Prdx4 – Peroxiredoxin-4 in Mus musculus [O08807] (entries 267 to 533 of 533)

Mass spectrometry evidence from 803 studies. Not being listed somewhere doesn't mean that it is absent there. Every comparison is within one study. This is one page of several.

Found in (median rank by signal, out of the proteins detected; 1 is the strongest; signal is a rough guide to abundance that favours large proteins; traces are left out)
• cortical neurons [#1100 of 4900 (9 studies, middle half 560 to 1600)]
• epididymal white adipose tissue [#1100 of 4600 (4 studies, 91 to 2800)]
• aortic arch [#740 of 1900 (2 studies, 600 to 880)]
• muscle satellite cells [#890 of 2700 (1 study)]
• pulmonary artery smooth muscle cells [#820 of 2200 (1 study)]
• splenic CD4+ T cells [#730 of 1700 (1 study)]
• medial prefrontal cortex [#880 of 2400 (1 study)]
• ileum (Mus musculus with Schistosoma mansoni) [#590 of 1100 (1 study)]
• heart endothelial cells [#520 of 820 (1 study)]
• spleen B cells [#1400 of 5900 (2 studies, 1000 to 1800)]
• colon epithelial cells [#1300 of 4700 (5 studies, 190 to 1400)]
• Th17 cells [#1100 of 3100 (1 study)]
• colon epithelium (Mus musculus with Citrobacter rodentium) [#1500 of 6300 (1 study)]
• sperm [#1300 of 4200 (3 studies, 650 to 2000)]
• granulosa cells [#1100 of 3200 (1 study)]
• LLC cells [#1500 of 5500 (1 study)]
• skeletal muscle fibers [#880 of 1800 (1 study)]
• spinal cord [#1200 of 3300 (4 studies, 180 to 2000)]
• lens [#1200 of 3100 (2 studies, 1000 to 1300)]
• neural retina [#1700 of 6200 (2 studies, 1600 to 1800)]
• cerebral microvessels [#1000 of 2300 (1 study)]
• cortical thymic epithelial cells [#1200 of 2900 (1 study)]
• thymus [#1900 of 7800 (3 studies, 590 to 2600)]
• KPK cells [#1300 of 3700 (1 study)]
• alveolar type 2 cells [#1400 of 3700 (1 study)]
• cerebral cortex [#1600 of 5000 (13 studies, middle half 730 to 2000)]
• activated CD4+ T cells [#1500 of 4600 (2 studies, 1500 to 1600)]
• B16 cells [#1700 of 5600 (1 study)]
• lymph node T cells [#1900 of 7000 (1 study)]
• glomeruli [#2400 of 9700 (1 study)]
• retina [#1800 of 5400 (6 studies, 130 to 3100)]
• nucleus accumbens [#1000 of 1900 (1 study)]
• reticulocytes [#1100 of 2000 (1 study)]
• hippocampus [#1800 of 5200 (23 studies, middle half 670 to 2700)]
• diaphragm [#1900 of 6100 (1 study)]
• E0771 cells [#1900 of 6000 (1 study)]
• cardiac endothelial cells [#1200 of 2100 (1 study)]
• embryo head [#2200 of 7400 (1 study)]
• cortical neurons (Mus musculus with West Nile virus) [#1800 of 4800 (1 study)]
• NSC-34 cells [#2100 of 6300 (1 study)]
• forebrain excitatory neurons [#1800 of 4700 (1 study)]
• monocytic MDSCs [#1100 of 1900 (1 study)]
• kidney tubules [#2100 of 6100 (2 studies, 1800 to 2400)]
• pancreatic ductal adenocarcinoma xenograft (Homo sapiens with Mus musculus) [#1500 of 2800 (1 study)]
• ML-1 cells [#2300 of 7000 (1 study)]
• hypothalamus [#2000 of 5000 (4 studies, 170 to 4200)]
• blood myeloid cells [#2300 of 6000 (1 study)]
• bone marrow neutrophils [#1900 of 4000 (3 studies, 620 to 2700)]
• gastric epithelial cells [#2000 of 4400 (1 study)]
• synovial fluid cells [#1700 of 3100 (1 study)]
• cardiomyocytes [#1900 of 3900 (2 studies, 1300 to 2600)]
• naive CD8+ T cells [#2100 of 4300 (1 study)]
• Paneth cells (Mus musculus with Salmonella enterica) [#2200 of 4600 (1 study)]
• natural killer cells [#2300 of 4600 (2 studies, 2200 to 2300)]
• cultured hippocampal neurons [#2300 of 4400 (1 study)]
• activated B cells [#3100 of 7800 (2 studies, 2300 to 3800)]
• sublingual gland [#2200 of 3900 (1 study)]
• frontal cortex [#2600 of 5400 (2 studies, 2500 to 2600)]
• olfactory bulb [#2500 of 5200 (2 studies, 2200 to 2900)]
• Paneth cells [#2400 of 4600 (1 study)]
• cortical GFP-negative cells [#2300 of 3900 (2 studies, 1700 to 2900)]
• spinal cord macrophages [#3400 of 8400 (1 study)]
• colon (Mus musculus with Citrobacter rodentium) [#2700 of 4700 (1 study)]
• muscle [#2400 of 3500 (1 study)]
• prefrontal cortex [#3200 of 6200 (3 studies, 1300 to 3400)]
• thalamus [#4600 of 8800 (1 study)]
• mini-oocytes [#3900 of 6000 (1 study)]

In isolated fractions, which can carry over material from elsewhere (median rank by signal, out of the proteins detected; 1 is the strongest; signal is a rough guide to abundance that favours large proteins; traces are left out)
• cancer-associated fibroblasts, culture medium [#26 of 3400 (1 study)]
• mesothelial cells, membranes [#38 of 6000 (1 study)]
• stem cells, chromatin [#63 of 4300 (1 study)]
• bone marrow neutrophils, neutrophil extracellular traps (Mus musculus with SFTS virus) [#66 of 4200 (1 study)]
• brain endothelial cells, extracellular vesicles [#83 of 4900 (1 study)]
• bone marrow-derived macrophages, culture medium [#42 of 1200 (1 study)]
• induced regulatory T cells, cell surface [#66 of 2400 (1 study)]
• skeletal muscle, soluble fraction [#81 of 3100 (1 study)]
• gonadal white adipocytes, culture medium [#120 of 6900 (1 study)]
• hepatic stellate cells, membranes [#96 of 3900 (1 study)]
• SCLC cells, extracellular vesicles [#74 of 2300 (1 study)]
• MIN6 cells, culture medium [#54 of 1100 (1 study)]
• primary hepatocytes, culture medium [#88 of 2900 (1 study)]
• B16-F10 cells, protein aggregates [#65 of 1400 (1 study)]
• frontal cortex, synaptosomes [#110 of 3000 (1 study)]
• tail tendon, soluble fraction [#100 of 2600 (1 study)]
• Tm1 cells, culture medium [#64 of 940 (1 study)]
• Melan-a cells, culture medium [#67 of 850 (1 study)]
• bone marrow-derived macrophages, extracellular vesicles [#70 of 830 (1 study)]
• liver, nuclear extract [#200 of 6500 (1 study)]
• fibroblasts, culture medium [#110 of 1900 (2 studies, 32 to 190)]
• RAW264.7 cells, exosomes [#72 of 790 (1 study)]
• bone marrow-derived macrophages, phagosomes [#120 of 2100 (1 study)]
• RAW264.7 cells, culture medium [#73 of 680 (1 study)]
• astrocytes, culture medium [#170 of 3400 (1 study)]
• embryonic fibroblasts, membranes [#180 of 3700 (1 study)]
• RAW264.7 cells, extracellular vesicles [#91 of 930 (1 study)]
• liver, membranes [#180 of 3500 (1 study)]
• striatum, synaptosomes [#270 of 7800 (1 study)]
• hepatocytes, culture medium [#120 of 1400 (1 study)]
• bone marrow, membranes [#290 of 8500 (1 study)]
• embryonic fibroblasts, cytoplasm [#140 of 2000 (1 study)]
• hepatic stellate cells, cytosol [#180 of 3100 (1 study)]
• 9091 pancreatic cancer cells, culture medium [#170 of 2700 (1 study)]
• dental epithelium, nucleus [#150 of 2000 (1 study)]
• Neuro-2a cells, soluble fraction [#120 of 1300 (1 study)]
• embryonic stem cells, cytosol [#200 of 3300 (1 study)]
• small intestinal epithelial cells, membranes [#280 of 6400 (1 study)]
• bone marrow neutrophils, neutrophil extracellular traps [#260 of 4600 (1 study)]
• 8661 pancreatic cancer cells, culture medium [#200 of 2600 (1 study)]
• pancreas, soluble fraction [#260 of 4000 (1 study)]
• J774 macrophages, light membranes [#250 of 3100 (1 study)]
• brain microvessels, microvascular fragments [#430 of 9100 (1 study)]
• C2C12 cells, extracellular vesicles [#110 of 540 (1 study)]
• GT1-7 cells, mitochondria [#280 of 3400 (1 study)]
• cultured cancer cell lines, extracellular vesicles [#180 of 1400 (1 study)]
• hippocampus, P2 membrane fraction [#260 of 2900 (1 study)]
• tail tendon, high salt/SDS extract [#170 of 1100 (1 study)]
• lung, nuclear extract [#480 of 7400 (1 study)]
• adipocytes, extracellular vesicles [#240 of 1800 (1 study)]
• reprogrammed hepatocytes, culture medium [#250 of 1700 (1 study)]
• iKras PDAC cells, OOPS organic phase [#320 of 2600 (1 study)]
• GT1-7 cells, light organelle pellet [#390 of 3500 (1 study)]
• pancreatic cancer cells, culture medium [#360 of 2800 (1 study)]
• Engelbreth-Holm-Swarm sarcoma, extracellular matrix [#280 of 1600 (1 study)]
• liver, mitochondria [#310 of 2000 (7 studies, 140 to 570)]
• iKras PDAC cells, RNA-bound proteins (OOPS interface) [#350 of 2200 (1 study)]
• embryonic fibroblasts, culture medium [#360 of 2300 (2 studies, 25 to 700)]
• cortical neuron neurites, neurites [#520 of 4500 (1 study)]
• striatum, extracellular vesicles [#220 of 790 (1 study)]
• brown adipocytes, mitochondria [#450 of 3200 (1 study)]
• liver, extracellular vesicles [#300 of 1400 (1 study)]
• retina, membranes [#530 of 4200 (1 study)]
• pluripotent stem cells, chromatin [#640 of 5600 (1 study)]
• prostate dorsolateral lobe, extracellular matrix [#310 of 1200 (1 study)]
• liver, cytoplasm [#730 of 6600 (1 study)]
• embryonic stem cells, nucleus [#600 of 4200 (1 study)]
• heart, membranes [#480 of 2700 (1 study)]
• lung, extracellular vesicles [#490 of 2600 (1 study)]
• brain, extracellular vesicles [#350 of 1300 (3 studies, 250 to 370)]
• intestinal organoids, mitochondria [#500 of 2700 (1 study)]
• placenta, extracellular vesicles [#340 of 1200 (1 study)]
• hippocampus, synaptosomes [#740 of 5600 (2 studies, 270 to 1200)]
• cortical cultures, culture medium (Mus musculus with Human alphaherpesvirus 1) [#500 of 2600 (1 study)]
• C2C12 cells, cytoplasm [#840 of 6900 (1 study)]
• cortical neuron soma, soma [#760 of 5800 (1 study)]
• splenic dendritic cells, intracellular compartment [#380 of 1500 (1 study)]
• cerebral cortex, synaptosomes [#910 of 8100 (1 study)]
• early differentiated embryonic stem cells, chromatin [#680 of 4200 (1 study)]
• cortical cultures, culture medium [#530 of 2500 (1 study)]
• embryonic stem cells, chromatin [#680 of 3900 (4 studies, 130 to 1900)]
• brain endothelial cells, culture medium [#500 of 2000 (1 study)]
• epiblast stem cells, chromatin [#710 of 4000 (1 study)]
• mesothelial cells, cytosol [#740 of 4200 (1 study)]
• cortical neurons, membranes [#510 of 1900 (1 study)]
• inferior colliculus, synaptosome-enriched P2 fraction [#810 of 4700 (1 study)]
• brown adipose tissue, mitochondria [#770 of 4300 (1 study)]
• kidney, nuclear extract [#1100 of 7200 (1 study)]
• primary myoblasts, cytoplasm [#790 of 3800 (1 study)]
• primary hepatocytes, insoluble fraction [#610 of 2200 (1 study)]
• cerebral cortex, cytosol [#1200 of 8200 (1 study)]
• cerebral cortex, synaptoneurosomes [#650 of 2300 (1 study)]
• liver, nucleus [#750 of 2800 (1 study)]
• embryonic stem cells, nuclear extract [#770 of 2700 (1 study)]
• brain, synaptoneurosomes [#1000 of 4300 (1 study)]
• small intestinal epithelial cells, cytosol [#1200 of 4900 (1 study)]
• hippocampus, cytosol [#1600 of 7800 (1 study)]

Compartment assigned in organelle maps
• endoplasmic reticulum and golgi apparatus [E14TG2a cells]
• endoplasmic reticulum [cortical neurons]
• nucleus (UniProt gives cytoplasm and endoplasmic reticulum) [RAW264.7 cells]

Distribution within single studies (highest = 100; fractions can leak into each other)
• liver mitochondria 100, kidney mitochondria 12, heart mitochondria 3, brown adipose tissue mitochondria 1
• right atrium 100, left atrium 77, left ventricle 51, right ventricle 44
• mesangial cells 100, glomerular endothelial cells 85, podocytes 42
• liver 100, kidney 56, brain 28
• lung 100, thymus 49, spleen 39, kidney 39
• cultured microglia 100, BV-2 cells 33, microglia 13
• liver 100, kidney 27, brain 27
• liver 100, gonadal adipose tissue 37, subcutaneous white adipose tissue 35, kidney 34, down to small intestine 3
• paw skin 100, sciatic nerve 65, dorsal root ganglion 37, dorsal spinal cord 35
• fractions of 4T1 cells: motile vesicles 100, blebbisomes 21, 2800 g pellet 16, large extracellular vesicles 6, down to small extracellular vesicles 2

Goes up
• activated vs naive — primary B cells from mouse lymph nodes — 1.9× (n=3)
• LPS and IL-4 (24 h) vs naive — CD19+ B cells sorted from lymph nodes of adult C57BL/6 mice — 1.5× (n=3)
• anti-CD40 (40 h) vs naive — B cells purified from lymph nodes of adult C57BL/6 mice — 1.7× (n=3)
• anti-CD40 + IL-4 (40 h) vs naive — B cells purified from lymph nodes of adult C57BL/6 mice — 2.7× (n=3)
• anti-IgM (40 h) vs naive — B cells purified from lymph nodes of adult C57BL/6 mice — 2.9× (n=3)
• anti-IgM + anti-CD40 (40 h) vs naive — B cells purified from lymph nodes of adult C57BL/6 mice — 2.8× (n=3); this study has 2 more such comparisons
• blastocyst vs full-grown oocyte — blastocysts from C57BL/6J female x PWK/PhJ male mice, cultured in vitro from 8-cell embryos vs full-grown oocytes of C57BL/6J female mice — 1.9× (n=2)
• CD3/CD28 stimulation for 48 h vs not stimulated, Foxk1 knockout — CD8+ T cells from wild-type mice — 3.6× (n=4)
• neonatal vs normal-hearing adult — cochleae of male BALB/c mice vs cochleae of adult male BALB/c mice — 2× (n=3)
• wild-type C. rodentium-attached cells (6 dpi) vs uninfected — EpCAM+ colonic epithelial cells sorted from distal colon of C57BL/6 mice — 1.6× (n=3)
• CRM12 C. rodentium-attached cells (6 dpi) vs uninfected — EpCAM+ colonic epithelial cells sorted from distal colon of C57BL/6 mice — 1.9× (n=3)
• CYLD-deficient vs wild-type, day 3 of reprogramming — mouse embryonic fibroblasts and early iPSC colonies during reprogramming with Yamanaka factors — 1.7× (n=3)
• CYLD-deficient vs wild-type, day 4 of reprogramming — mouse embryonic fibroblasts and early iPSC colonies during reprogramming with Yamanaka factors — 1.8× (n=3)
• 8 weeks high-fat diet vs 8 weeks regular chow — epididymal visceral white adipose tissue of mice — 3.8× (n=5)
• 4 weeks high-fat diet then 4 weeks chow vs 8 weeks regular chow — epididymal visceral white adipose tissue of mice — 5.8× (n=5)
• 48 h vs 0 h — mouse embryonic stem cell-derived gastruloids — 1.7× (n=3)
• 72 h vs 0 h — mouse embryonic stem cell-derived gastruloids — 1.7× (n=3)
• 96 h vs 0 h — mouse embryonic stem cell-derived gastruloids — 1.6× (n=3)
• 120 h vs 0 h — mouse embryonic stem cell-derived gastruloids — 1.9× (n=3)
• heterozygous Chchd10 mutant knock-in vs wild type — heart tissue of mice — 1.8× (n=4)
• liver-specific Uox knockout vs control — kidney of mice with hepatocyte-specific Uox deletion and control mice — 1.5× (n=6)
• AML1-ETO-driven vs MLL-AF9-driven leukemia — leukemia stem cell-enriched GFP+Kit+ bone marrow cells from mice transplanted with LSK cells transduced with an oncogene — 4× (n=4)
• DEN-induced tumor vs saline-treated liver — mitochondria isolated from liver of adult C3H/HeJ mice — 3.9× (n=8)
• DEN-induced tumor vs nontumor tissue of DEN-treated mice — mitochondria isolated from liver of adult C3H/HeJ mice — 4.9× (n=9)
• Apc/Smad4 intestinal cancer cachexia vs wild-type littermates, males — liver of C57BL/6N-background mice — 1.7× (n=2)
• hepatocyte-specific Atg7 knockout vs control — cytoplasmic fraction of livers from 3-month-old C57BL/6 mice — 2×
• hepatocyte Atg7 knockout with p62 S351A vs control — cytoplasmic fraction of livers from 3-month-old C57BL/6 mice — 1.7×
• hepatocyte Atg7 knockout with p62 T352A vs control — cytoplasmic fraction of livers from 3-month-old C57BL/6 mice — 1.9×
• HCC recurrence vs no recurrence — distant normal liver tissue of mice with hepatocellular carcinoma — 1.5× (n=7)
• IgE, IL-4 and IL-33 vs untreated — cultured primary mouse mast cells — 1.7× (n=4)
• APP NL-G-F knock-in vs wild type, 6 months old — CD11b-positive microglia isolated from cerebrum of mice — 2.1× (n=3)
• APP NL-G-F knock-in vs wild type, 12 months old — CD11b-positive microglia isolated from cerebrum of mice — 3× (n=3)
• hormone pellet (8 weeks) vs untreated — prostate tissue of mice — 1.7× (n=7)
• Jing Guan Fang extract plus LPS vs LPS alone — mouse RAW 264.7 macrophage cells — 1.6× (n=3)
• zygotene vs leptotene spermatocytes — sorted male germ cells from mouse testis — 1.9× (n=3)
• activated (CD11a-positive) vs control (CD11a-negative) CD4+ T cells, in wild-type mice — flow-sorted splenic CD4+ T cells from Plasmodium chabaudi-infected mice at day 6 of infection — 1.7× (n=3)

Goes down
• 4 weeks vs 1 week of age — brain of C57BL/6J mice — 2× (n=9)
• Tmed10 knockout vs non-targeting control sgRNA — anti-CD3-activated CD8 T cells from spleens of OT-I/Cas9 mice, expanded in culture — 1.8× (n=6)
• DSS colitis day 80 vs healthy — decellularized extracellular matrix of colon from mice — 3.2× (n=5)
• XO vs XX wild type — female 1.8 XX mouse embryonic stem cells — 1.6× (n=6)
• COX10 knockout vs wild type — gastrocnemius muscle of adult male mice — 2× (n=3)
• day 4 neutrophils vs day 0 progenitors, control cells — neutrophils differentiated from mouse Hoxb8 cells for 4 days vs mouse Hoxb8 cell-derived progenitors, before differentiation — 2.6× (n=3)
• 4 weeks vs 1 week of age — kidney of C57BL/6J mice — 2.3× (n=10)
• 4 weeks vs 1 week of age — liver of C57BL/6J mice — 1.9× (n=10)
• liver-specific Lonp1 knockout vs wild type — liver of mice — 1.9× (n=3)
• 4F mini-oocytes (day 21) vs in vivo fully grown oocytes — oocyte-like cells (mini-oocytes) induced in culture from mouse embryonic stem cells vs fully grown oocytes collected from ovaries of mice — 92× (n=3)
• 8F mini-oocytes (day 21) vs in vivo fully grown oocytes — oocyte-like cells (mini-oocytes) induced in culture from mouse embryonic stem cells vs fully grown oocytes collected from ovaries of mice — 33× (n=3)
• monocytic MDSC vs TAM — purified monocytic myeloid-derived suppressor cells differentiated ex vivo from bone marrow of C57BL/6 mice vs ex vivo differentiated bone marrow-derived myeloid cells of C57BL/6 mice cultured in B16F0-MCSF conditioned medium — 6.8× (n=3)
• valinomycin vs vehicle — mouse NIH-3T3 fibroblasts — 1.8× (n=3)
• postnatal day 5 vs day 2 — oocytes isolated from mouse ovaries — 1.8× (n=6)
• BB94 vs DMSO — conditioned medium of cultured pancreatic cancer cells derived from KPCP mouse tumors — 1.6× (n=3)
• DMXAA (4 h) vs DMSO — serum-free conditioned medium of mouse RAW264.7 macrophage cells — 1.7× (n=3)
• Mov10l1 conditional knockout vs littermate control — testes of adult mice — 2.2× (n=5)

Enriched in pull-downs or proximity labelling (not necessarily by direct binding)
• wild-type bait pull-down vs control pull-down — affinity pull-downs from cultured mouse cells — 2× (n=3)
• TUBA4A pull-down vs GFP alone — affinity pull-downs from cultured mouse cells — 3.2× (n=8)
• alpha-adducin pull-down vs control IgG — co-immunoprecipitates from cultured mouse hippocampal neurons (DIV 20) — quantified only in adducin bait (n=2)
• BirA*-Roquin-1 pull-down vs BirA* alone — streptavidin pull-downs of BirA*-fusion proximity labeling in mouse embryonic fibroblasts (MEFs) — 9.9× (n=4)
• HDAC1-FLAG pull-down vs control pull-down — anti-FLAG pull-downs from mouse embryonic fibroblasts — quantified only in HDAC1-FLAG (n=4)
• with biotin-phenol vs without biotin-phenol, wild-type TBK1 — streptavidin pull-downs of protease-protected autophagosome content from APEX2-LC3B-expressing mouse embryonic fibroblasts — 3× (n=4, technical repeats)
• TurboID pull-down vs general negative control — TurboID streptavidin pull-downs from mouse embryonic fibroblast cells — 4.4× (n=5)
• BirA*-PDLIM5 proximity labelling vs BirA* control — streptavidin pull-downs of biotinylated proteins from mouse im-PSC-C2 pancreatic fibroblasts — 2.7× (n=3)
• BirA*-PINCH proximity labelling vs BirA* control — streptavidin pull-downs of biotinylated proteins from mouse im-PSC-C2 pancreatic fibroblasts — 2.6× (n=3)
• anti-Z-AAT immunoprecipitation in PiZ mice vs in wild-type mice — anti-human alpha-1 antitrypsin immunoprecipitates from livers of male C57BL/6J mice — 4.7× (n=4)
• BMAL1 pull-down vs IgG control, ZT4 — chromatin immunoprecipitates from formaldehyde-crosslinked lung of C57BL/6N mice — 2.8× (n=3)
• biotin added vs no biotin, after yeast cell uptake — streptavidin pull-downs from mouse MuTuDC dendritic cells expressing TurboID-IRAP — 11× (n=4)
• APEX2-CCNF biotinylation with biotin-phenol vs without biotin-phenol — streptavidin pull-downs from mouse N2a cells stably expressing myc-APEX2-CCNF — 2.9× (n=3)
• ASZ1 pull-down vs IgG control — anti-IgG and anti-ASZ1 immunoprecipitates from adult wild-type mouse testis — quantified only in ASZ1 IP (n=2)

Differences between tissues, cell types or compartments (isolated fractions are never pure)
• MoVes vs small EVs — extracellular vesicles from mouse 4T1 breast cancer cells — 62× higher (n=3)
• MoVes vs large EVs — extracellular vesicles from mouse 4T1 breast cancer cells — 15× higher (n=3)
• isolated brain endothelial cells vs full brain tissue — Mus musculus — 3.9× higher (n=4)
• kidney vs liver — Mus musculus mitochondria — 7.8× lower (n=5)
• kidney vs brain — Mus musculus — 2× higher (n=2)
• kidney vs liver, ZT4 — Mus musculus nuclear extract — 6.8× lower (n=3)
• kidney vs liver, ZT7 — Mus musculus nuclear extract — 4.2× lower (n=3)
• kidney vs liver, ZT10 — Mus musculus nuclear extract — 5.8× lower (n=3)
• left atrium vs left ventricle — heart tissue of mice — 1.5× higher (n=3)
• liver vs heart — Mus musculus mitochondria — 38× higher (n=5)
• liver vs brain — Mus musculus — 3.6× higher (n=2)
• pericentric heterochromatin vs whole nuclei, liver — Mus musculus liver — quantified only in liver nuclei (n=3)
• liver vs brain — Mus musculus — 3.7× higher (n=2)
• lung vs kidney — Mus musculus — 2.2× higher (n=3)
• lung vs liver — Mus musculus membranes — 10× lower (n=3)
• lung vs liver, ZT7 — Mus musculus nuclear extract — 1.5× lower (n=3)
• lung vs liver, ZT10 — Mus musculus nuclear extract — 3.7× lower (n=3)
• pDC vs cDC1 — Mus musculus — 1.6× lower (n=4)
• podocytes vs endothelial cells — Mus musculus — 1.9× lower (n=5)
• right atrium vs right ventricle — heart tissue of mice — 2.1× higher (n=3)
• TIS vs parental cell lysate — Mus musculus T-cell blasts — 4.5× lower (n=3)
• exosomes vs parental cell lysate — Mus musculus T-cell blasts — 4.5× lower (n=3)
• CD8+ vs CD4+ T-cell blast lysate — Mus musculus T-cell blasts — 2.2× lower (n=3)